== Plasmodium falciparum PF3D7_1303100 – Methyltransferase, putative ==

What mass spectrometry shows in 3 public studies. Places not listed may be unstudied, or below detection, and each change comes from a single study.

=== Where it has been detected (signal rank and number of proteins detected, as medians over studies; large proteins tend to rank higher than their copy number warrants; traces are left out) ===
  stage V gametocytes	no. 860 of 2300 (1 study)
  asexual blood stage (Plasmodium falciparum with Homo sapiens)	no. 3200 of 5900 (1 study)
  gametocytes	no. 2800 of 4300 (1 study)